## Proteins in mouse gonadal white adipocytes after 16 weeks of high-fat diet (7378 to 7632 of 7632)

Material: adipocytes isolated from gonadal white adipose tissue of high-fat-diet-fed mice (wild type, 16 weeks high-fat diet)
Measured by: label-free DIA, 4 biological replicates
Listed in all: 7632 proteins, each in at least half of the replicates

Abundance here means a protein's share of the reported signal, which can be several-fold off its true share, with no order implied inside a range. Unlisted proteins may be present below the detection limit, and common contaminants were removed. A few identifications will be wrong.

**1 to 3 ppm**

Alg6
Arhgef37
Arl14ep
Armcx2
Atf2
Atp10b
Atr
Aurkb
Bmal1
Bud13
Cabin1
Cadm3
Ccdc88c
Ccnd3
Cd8a
Cep135
Chd1l
Cnnm4
Coil
Col19a1
Cop1
Cracr2b
Csnk1g2
Ctcfl
Cyp4f3
Dcp1b
Dhx40
Dnajc5g
Elf2
Ercc5
Fastkd2
Fcrl2
Foxk2
Furin
Gabpb2
Gemin2
Gja1
Got1l1
Gpbp1l1
Gtf2h1
Heca
Herpud1
Il1r1
Ints6l
Kansl3
Kifc3
Klf4
Kti12
Larp6
Lpin2
Lrp6
Lztr1
Lzts2
Marf1
Mast3
Mepe
Mid1ip1
Mmrn2
Mrs2
Mt3
Mtfmt
Nadsyn1
Ncoa4
Nhej1
Nsrp1
Nudt22
Ofd1
Paxx
Pde4a
Phrf1
Pja2
Plekha7
Prdm2
Prox2
Ptp4a3
Ptprs
Rad9a
Rai1
Resf1
Ror1
Rrn3
Septin3
Serpina3m
Sesn1
Shkbp1
Shprh
Sipa1l3
Slc36a4
Slc39a12
Slc48a1
Slc4a8
Smc5
Spout1
Ssbp4
Syde1
Tacc3
Taf8
Tcp11l2
Tmc6
Tmc8
Tmem201
Tomt
Trim24
Trim30a
Tsc22d3
Tsen2
Tstd1
Ttyh3
Ube2s
Usp6nl
Ust
Utp11
Wdcp
Wfdc8
Zbtb21
Zdhhc21
Zfp871
Zhx1
Zmym2
Znf513

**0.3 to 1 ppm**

Abl1
Amot
Apc
Birc2
Bub1b
Cdkn1c
Cep20
Ces1b
Cwf19l2
Dab2
Dalrd3
Ddx59
Dennd6b
Dhx33
Dop1a
Ednrb
Eef2kmt
Efcab14
Emsy
Eola1
Erich1
Esrra
Ess2
Faap100
Fam118a
Fanci
Fbh1
Fmod
Foxj3
Gkap1
Golm2
Gpr157
Hmgxb4
Ikzf1
Isg20
Itfg2
Itpkc
Itprip
Katnbl1
Kcp
Kdm5c
Klhdc10
Kmt2a
Ldaf1
Lnx2
Lrrc27
Lrrc32
Lrrc8b
Met
Mospd3
Myo9a
Ndst2
Nol8
Nprl2
Nrros
Nsmaf
Nsun5
Nuf2
Obscn
Orc4
Pan2
Pdgfra
Phkg1
Phox2b
Pibf1
Pik3r6
Pira12
Plcl1
Plxnc1
Polg
Prickle3
Psapl1
Ptpdc1
Pus7l
Qprt
Rad17
Radil
Rassf3
Rfpl4a
Rgs3
Riok2
Rnf34
Rundc1
Scai
Sema3a
Serpinb9g
Sp140
Spire1
Srfbp1
St7l
Suco
Supt20h
Tbc1d22b
Thap12
Tiam1
Tnfrsf21
Tnfrsf26
Tpbg
Trdmt1
Trps1
Ttc21b
Tti1
Tti2
Tubgcp5
Usp45
Vasn
Wiz
Wrnip1
Yae1d1
Yaf2
Yeats2
Zfand2a
Zfc3h1
Zfp36
Znf280d
Znf318
ZNF418
Znf668
Znf703
Znhit6

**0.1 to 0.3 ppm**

Cep120
Cntln
Ep400
Kdm5b
Lrp12
Ogfod2
Racgap1
Rin1
Rnft1
Rptn
Spice1
Ttf1
Ubxn2a
Znf235
Znf672